Whole saliva proteins in human chronic periodontitis versus periodontal health, adults aged 55–64

Whole saliva was collected with Salivette devices from non-smoking, non-diabetic adults aged 55–64 drawn from a population-based cohort. Chronic periodontitis cases had deep periodontal pockets at several sites and gum bleeding, while controls had shallow pockets and little bleeding on probing. Cases and controls were matched for age and sex, and proteins were quantified by label-free data-independent LC-MS.

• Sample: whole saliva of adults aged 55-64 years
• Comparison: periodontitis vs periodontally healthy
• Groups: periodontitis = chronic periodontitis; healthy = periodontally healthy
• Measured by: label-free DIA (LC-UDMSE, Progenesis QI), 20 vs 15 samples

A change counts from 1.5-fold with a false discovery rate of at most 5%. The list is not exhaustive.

Of 1042 proteins tested, 32 were higher and 13 lower in “periodontitis” than in “healthy”.

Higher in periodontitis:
RAB5C: 6.4-fold, 18/20 agree; HSP90AB1: 4.1-fold, 15/20 agree; HBB: 3.8-fold, 18/20 agree; SH3BGRL2: 3.6-fold, 18/20 agree; RBBP4: 3.1-fold, 19/20 agree; ABRACL: 3-fold, 18/20 agree; PLG: 2.8-fold, 18/20 agree; HBA1: 2.7-fold, 18/20 agree; ANP32A: 2.5-fold, 18/20 agree; ARPC4: 2.5-fold, 18/20 agree; RAB12: 2.5-fold, 19/20 agree; PSMA7: 2.3-fold, 19/20 agree; PRTN3: 2.3-fold, 18/20 agree; CAT: 2.2-fold, 18/20 agree; LTF: 2.1-fold, 18/20 agree; MMP8: 2.1-fold, 19/20 agree; BST1: 2.1-fold, 18/20 agree; PFN1: 2.1-fold, 17/20 agree; SOD2: 2-fold, 19/20 agree; PGLYRP1: 1.9-fold, 18/20 agree; ARHGDIB: 1.9-fold, 19/20 agree; CTBS: 1.9-fold, 18/20 agree; TKT: 1.8-fold, 19/20 agree; SERPINA1: 1.8-fold, 18/20 agree; MOCS2: 1.7-fold, 17/20 agree; SERPINB10: 1.7-fold, 19/20 agree; RNH1: 1.7-fold, 18/20 agree; RAB7A: 1.7-fold, 18/20 agree.
PSME1: 1.7-fold, 19/20 agree; UBA1: 1.6-fold, 17/20 agree; MMP9: 1.5-fold, 18/20 agree; S100P: 1.5-fold, 17/20 agree.

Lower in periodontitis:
BAG3: 4.2-fold, 16/20 agree; MEGF6: 3.9-fold, 17/20 agree; PSMB4: 2.4-fold, 20/20 agree; Ig kappa chain V-III region CLL (KV308_HUMAN): 2-fold, 20/20 agree; APOA1: 2-fold, 17/20 agree; UBA52: 2-fold, 19/20 agree; PAF1: 1.9-fold, 19/20 agree; ANKRD16: 1.9-fold, 20/20 agree.
HPR: 1.9-fold, 17/20 agree; KRT19: 1.8-fold, 20/20 agree; IGLC2: 1.7-fold, 18/20 agree; KRT76: 1.7-fold, 19/20 agree; ACTR2: 1.6-fold, 18/20 agree.

Many proteins higher in periodontitis come from neutrophils: proteinase 3, neutrophil collagenase (MMP8), MMP9, lactotransferrin and peptidoglycan recognition protein 1. Alpha-1-antitrypsin, an inhibitor of neutrophil proteases, rises with them. Hemoglobin chains and plasminogen are also higher, which likely reflects blood and gum-pocket fluid from inflamed, bleeding gums rather than salivary secretion.